**Macaca fascicularis MAP2K2 (Mitogen-activated protein kinase kinase 2)**

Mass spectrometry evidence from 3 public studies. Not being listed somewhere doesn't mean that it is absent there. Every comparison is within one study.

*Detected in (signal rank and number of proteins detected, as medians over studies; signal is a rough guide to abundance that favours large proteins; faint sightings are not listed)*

- spinal cord; no. 1000 of 5200 (1 study)
- cerebral cortex; no. 1200 of 5300 (1 study)
- liver; no. 2600 of 4300 (1 study)

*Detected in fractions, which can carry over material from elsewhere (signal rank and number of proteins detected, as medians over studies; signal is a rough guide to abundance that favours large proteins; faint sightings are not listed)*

- cerebral cortex, synaptosomes; no. 2300 of 7900 (1 study)